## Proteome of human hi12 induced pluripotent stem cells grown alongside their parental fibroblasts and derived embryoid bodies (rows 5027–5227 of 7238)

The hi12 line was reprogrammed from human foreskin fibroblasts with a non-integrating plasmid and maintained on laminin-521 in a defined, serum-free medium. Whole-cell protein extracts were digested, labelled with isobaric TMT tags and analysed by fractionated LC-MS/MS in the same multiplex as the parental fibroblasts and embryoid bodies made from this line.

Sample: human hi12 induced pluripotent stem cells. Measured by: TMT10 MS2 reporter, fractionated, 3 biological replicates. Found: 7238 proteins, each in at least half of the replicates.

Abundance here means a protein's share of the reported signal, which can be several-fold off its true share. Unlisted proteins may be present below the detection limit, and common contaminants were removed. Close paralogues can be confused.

PTGFRN (Prostaglandin F2 receptor negative regulator): 31 ppm; MTRR (Methionine synthase reductase): 31 ppm; ATG2A (Autophagy-related protein 2 homolog A): 31 ppm; UBXN6 (UBX domain-containing protein 6): 31 ppm; CTU2 (Cytoplasmic tRNA 2-thiolation protein 2): 31 ppm; TRUB2 (Pseudouridylate synthase TRUB2, mitochondrial): 31 ppm; PRKACA (cAMP-dependent protein kinase catalytic subunit alpha): 31 ppm; GPAA1 (GPI-anchor transamidase component GPAA1): 31 ppm; PIGU (GPI-anchor transamidase component PIGU): 31 ppm; NMI (N-myc-interactor): 31 ppm; DGLUCY (D-glutamate cyclase, mitochondrial): 31 ppm; ZMYM1 (Zinc finger MYM-type protein 1): 31 ppm; RRP36 (Ribosomal RNA processing protein 36 homolog): 31 ppm; MRPL20 (Large ribosomal subunit protein bL20m): 31 ppm.
KIF3C (Kinesin-like protein KIF3C): 31 ppm; PARD6B (Partitioning defective 6 homolog beta): 31 ppm; CCDC71 (Coiled-coil domain-containing protein 71): 31 ppm; TEPSIN (AP-4 complex accessory subunit Tepsin): 31 ppm; IFT43 (Intraflagellar transport protein 43 homolog): 31 ppm; PAIP2B (Polyadenylate-binding protein-interacting protein 2B): 31 ppm; NSUN4 (5-cytosine rRNA methyltransferase NSUN4): 31 ppm; NAA20 (N-alpha-acetyltransferase 20): 31 ppm; TTC9C (Tetratricopeptide repeat protein 9C): 31 ppm; TBC1D22B (TBC1 domain family member 22B): 31 ppm; SURF4 (Surfeit locus protein 4): 31 ppm; CHCHD4 (Mitochondrial intermembrane space import and assembly protein 40): 31 ppm; RBMXL1 (RNA binding motif protein, X-linked-like-1): 31 ppm; DBNDD1 (Dysbindin domain-containing protein 1): 31 ppm.
NKAP (NF-kappa-B-activating protein): 31 ppm; MAP9 (Microtubule-associated protein 9): 31 ppm; MAU2 (MAU2 chromatid cohesion factor homolog): 31 ppm; EI24 (Etoposide-induced protein 2.4 homolog): 31 ppm; FBXO28 (F-box only protein 28): 31 ppm; ALG5 (Dolichyl-phosphate beta-glucosyltransferase): 31 ppm; SREBF1 (Sterol regulatory element-binding protein 1): 31 ppm; FAM8A1 (Protein FAM8A1): 31 ppm; FAM120B (Constitutive coactivator of peroxisome proliferator-activated receptor gamma): 31 ppm; FHDC1 (FH2 domain-containing protein 1): 31 ppm; KIF18B (Kinesin-like protein KIF18B): 31 ppm; SLFN5 (Schlafen family member 5): 31 ppm; CNNM4 (Metal transporter CNNM4): 31 ppm; CACTIN (Splicing factor Cactin): 31 ppm.
FUT11 (GDP-fucose protein O-fucosyltransferase 4): 31 ppm; RBM33 (RNA-binding protein 33): 31 ppm; FAM210A (Protein FAM210A): 30 ppm; ZNF3 (Zinc finger protein 3): 30 ppm; TMEM160 (Transmembrane protein 160): 30 ppm; CCDC102A (Coiled-coil domain-containing protein 102A): 30 ppm; TSC22D1 (TSC22 domain family protein 1): 30 ppm; PLCD1 (1-phosphatidylinositol 4,5-bisphosphate phosphodiesterase delta-1): 30 ppm; DROSHA (Ribonuclease 3): 30 ppm; TASOR (Protein TASOR): 30 ppm; CDC42EP1 (Cdc42 effector protein 1): 30 ppm; JMJD6 (Bifunctional arginine demethylase and lysyl-hydroxylase JMJD6): 30 ppm; RNF113A (E3 ubiquitin-protein ligase RNF113A): 30 ppm; AGAP3 (Arf-GAP with GTPase, ANK repeat and PH domain-containing protein 3): 30 ppm.
PEF1 (Peflin): 30 ppm; GSPT2 (Eukaryotic peptide chain release factor GTP-binding subunit ERF3B): 30 ppm; ODF2 (Outer dense fiber protein 2): 30 ppm; RPP25L (Ribonuclease P protein subunit p25-like protein): 30 ppm; PAM (Peptidyl-glycine alpha-amidating monooxygenase): 30 ppm; USP33 (Ubiquitin carboxyl-terminal hydrolase 33): 30 ppm; CIAO2A (Cytosolic iron-sulfur assembly component 2A): 30 ppm; EXOG (Nuclease EXOG, mitochondrial): 30 ppm; GNG2 (Guanine nucleotide-binding protein G(I)/G(S)/G(O) subunit gamma-2): 30 ppm; ZNF830 (Zinc finger protein 830): 30 ppm; DOP1B (Protein DOP1B): 30 ppm; SGF29 (SAGA-associated factor 29): 30 ppm; COX20 (Cytochrome c oxidase assembly protein COX20, mitochondrial): 30 ppm; PHRF1 (PHD and RING finger domain-containing protein 1): 30 ppm.
CPAP (Centrosomal P4.1-associated protein): 30 ppm; VANGL2 (Vang-like protein 2): 30 ppm; VIPAS39 (Spermatogenesis-defective protein 39 homolog): 30 ppm; SDCCAG8 (Serologically defined colon cancer antigen 8): 30 ppm; GPAT3 (Glycerol-3-phosphate acyltransferase 3): 30 ppm; SLC25A20 (Mitochondrial carnitine/acylcarnitine carrier protein): 30 ppm; TSPAN4 (Tetraspanin-4): 30 ppm; TMSB10 (Thymosin beta-10): 30 ppm; LAMTOR3 (Ragulator complex protein LAMTOR3): 30 ppm; MPZL1 (Myelin protein zero-like protein 1): 30 ppm; CCDC127 (Coiled-coil domain-containing protein 127): 30 ppm; KGD4 (Alpha-ketoglutarate dehydrogenase component 4): 30 ppm; NEK6 (Serine/threonine-protein kinase Nek6): 30 ppm; EFR3A (Protein EFR3 homolog A): 30 ppm.
MIER1 (Mesoderm induction early response protein 1): 30 ppm; STXBP6 (Syntaxin-binding protein 6): 30 ppm; PPP2R2D (Serine/threonine-protein phosphatase 2A 55 kDa regulatory subunit B delta isoform): 30 ppm; ZDHHC17 (Palmitoyltransferase ZDHHC17): 30 ppm; RNF123 (E3 ubiquitin-protein ligase RNF123): 30 ppm; ATAD5 (ATPase family AAA domain-containing protein 5): 30 ppm; CRYM (Ketimine reductase mu-crystallin): 30 ppm; POFUT1 (GDP-fucose protein O-fucosyltransferase 1): 30 ppm; ASB6 (Ankyrin repeat and SOCS box protein 6): 30 ppm; ATOX1 (Copper transport protein ATOX1): 30 ppm; TEX30 (Testis-expressed protein 30): 30 ppm; ZC3H10 (Zinc finger CCCH domain-containing protein 10): 29 ppm; DDA1 (DET1- and DDB1-associated protein 1): 29 ppm; GHDC (GH3 domain-containing protein): 29 ppm.
MYL6B (Myosin light chain 6B): 29 ppm; PEX6 (Peroxisomal ATPase PEX6): 29 ppm; REEP6 (Receptor expression-enhancing protein 6): 29 ppm; STAM (Signal transducing adapter molecule 1): 29 ppm; EIF4E3 (Eukaryotic translation initiation factor 4E type 3): 29 ppm; LRP10 (Low-density lipoprotein receptor-related protein 10): 29 ppm; WDR73 (Integrator complex assembly factor WDR73): 29 ppm; MT1M (Metallothionein-1M): 29 ppm; ATRN (Attractin): 29 ppm; BLTP3B (Bridge-like lipid transfer protein family member 3B): 29 ppm; NID2 (Nidogen-2): 29 ppm; SHPRH (E3 ubiquitin-protein ligase SHPRH): 29 ppm; ADPRS (ADP-ribosylhydrolase ARH3): 29 ppm; TRPC4AP (Short transient receptor potential channel 4-associated protein): 29 ppm.
PLAT (Tissue-type plasminogen activator): 29 ppm; TERF2 (Telomeric repeat-binding factor 2): 29 ppm; CNTLN (Centlein): 29 ppm; SH3PXD2A (SH3 and PX domain-containing protein 2A): 29 ppm; NHSL3 (NHS-like protein 3): 29 ppm; CDC42EP4 (Cdc42 effector protein 4): 29 ppm; GM2A (Ganglioside GM2 activator): 29 ppm; EMILIN2 (EMILIN-2): 29 ppm; PMM1 (Phosphomannomutase 1): 29 ppm; CASP7 (Caspase-7): 29 ppm; RHBDD3 (Rhomboid domain-containing protein 3): 29 ppm; RER1 (Protein RER1): 29 ppm; SEL1L3 (Protein sel-1 homolog 3): 29 ppm; BCAT2 (Branched-chain-amino-acid aminotransferase, mitochondrial): 29 ppm.
RBPMS2 (RNA-binding protein with multiple splicing 2): 29 ppm; SPICE1 (Spindle and centriole-associated protein 1): 29 ppm; TCF7L2 (Transcription factor 7-like 2): 29 ppm; UGGT2 (UDP-glucose:glycoprotein glucosyltransferase 2): 29 ppm; SLC17A5 (Sialin): 29 ppm; STIM2 (Stromal interaction molecule 2): 29 ppm; MRPL34 (Large ribosomal subunit protein bL34m): 29 ppm; SEC24A (Protein transport protein Sec24A): 29 ppm; DENND11 (DENN domain-containing protein 11): 29 ppm; SLC12A2 (Solute carrier family 12 member 2): 29 ppm; RXRB (Retinoic acid receptor RXR-beta): 29 ppm; RXRA/RXRG (Retinoic acid receptor RXR-alpha): 29 ppm; POLE2 (DNA polymerase epsilon subunit 2): 29 ppm; TXNL4B (Thioredoxin-like protein 4B): 29 ppm.
APBA2 (Amyloid-beta A4 precursor protein-binding family A member 2): 29 ppm; SAV1 (Protein salvador homolog 1): 29 ppm; SPC24 (Kinetochore protein Spc24): 29 ppm; SHOC2 (Leucine-rich repeat protein SHOC-2): 29 ppm; RBM15B (Putative RNA-binding protein 15B): 29 ppm; CD58 (Lymphocyte function-associated antigen 3): 29 ppm; PFKFB3 (6-phosphofructo-2-kinase/fructose-2,6-bisphosphatase 3): 29 ppm; KIZ (Centrosomal protein kizuna): 29 ppm; DOHH (Deoxyhypusine hydroxylase): 29 ppm; PRPF38A (Pre-mRNA-splicing factor 38A): 29 ppm; ANAPC16 (Anaphase-promoting complex subunit 16): 29 ppm; SLIT3 (Slit homolog 3 protein): 29 ppm; CCDC85C (Coiled-coil domain-containing protein 85C): 29 ppm; THEMIS2 (Protein THEMIS2): 28 ppm.
YIPF5 (Protein YIPF5): 28 ppm; TSSC4 (U5 small nuclear ribonucleoprotein TSSC4): 28 ppm; BCKDK (Branched-chain alpha-ketoacid dehydrogenase kinase): 28 ppm; SUV39H1 (Histone-lysine N-methyltransferase SUV39H1): 28 ppm; SNX18 (Sorting nexin-18): 28 ppm; RNF167 (E3 ubiquitin-protein ligase RNF167): 28 ppm; CHM (Rab proteins geranylgeranyltransferase component A 1): 28 ppm; TOR4A (Torsin-4A): 28 ppm; MTMR3 (Phosphatidylinositol-3,5-bisphosphate 3-phosphatase MTMR3): 28 ppm; NEURL4 (Neuralized-like protein 4): 28 ppm; UBXN2B (UBX domain-containing protein 2B): 28 ppm; POLR1F (DNA-directed RNA polymerase I subunit RPA43): 28 ppm; MTMR12 (Myotubularin-related protein 12): 28 ppm; ABCD1 (ATP-binding cassette sub-family D member 1): 28 ppm.
VASH2 (Tubulinyl-Tyr carboxypeptidase 2): 28 ppm; JADE3 (Protein Jade-3): 28 ppm; AKT1S1 (Proline-rich AKT1 substrate 1): 28 ppm; NFU1 (NFU1 iron-sulfur cluster scaffold homolog, mitochondrial): 28 ppm; EPHA7 (Ephrin type-A receptor 7): 28 ppm; COX7C (Cytochrome c oxidase subunit 7C, mitochondrial): 28 ppm; ARL6IP5 (PRA1 family protein 3): 28 ppm; RBM45 (RNA-binding protein 45): 28 ppm; TGIF1 (Homeobox protein TGIF1): 28 ppm; H7C0C1 (ATP synthase peripheral stalk subunit OSCP, mitochondrial): 28 ppm; KIAA0753 (Protein moonraker): 28 ppm; DPM3 (Dolichol-phosphate mannosyltransferase subunit 3): 28 ppm; THG1L (Probable tRNA(His) guanylyltransferase): 28 ppm; RREB1 (Ras-responsive element-binding protein 1): 28 ppm.
FAR1 (Fatty acyl-CoA reductase 1): 28 ppm; FAH (Fumarylacetoacetase): 28 ppm; SLC43A3 (Equilibrative nucleobase transporter 1): 28 ppm; FADS3 (Fatty acid desaturase 3): 28 ppm; SLC25A29 (Mitochondrial basic amino acids transporter): 28 ppm; RPAP2 (Putative RNA polymerase II subunit B1 CTD phosphatase RPAP2): 28 ppm; PHLDA3 (Pleckstrin homology-like domain family A member 3): 28 ppm; DCP2 (m7GpppN-mRNA hydrolase): 28 ppm; BMI1 (Polycomb complex protein BMI-1): 28 ppm; GRK6 (G protein-coupled receptor kinase 6): 28 ppm; SNX15 (Sorting nexin-15): 28 ppm; KDM6A (Lysine-specific demethylase 6A): 28 ppm; PPP3CB (Serine/threonine-protein phosphatase 2B catalytic subunit beta isoform): 28 ppm; CNPY4 (Protein canopy homolog 4): 28 ppm.
MTERF4 (Transcription termination factor 4, mitochondrial): 28 ppm; ARHGEF17 (Rho guanine nucleotide exchange factor 17): 28 ppm; DNAJC16 (DnaJ homolog subfamily C member 16): 28 ppm; PDLIM2 (PDZ and LIM domain protein 2): 28 ppm; NAB2 (NGFI-A-binding protein 2): 28 ppm.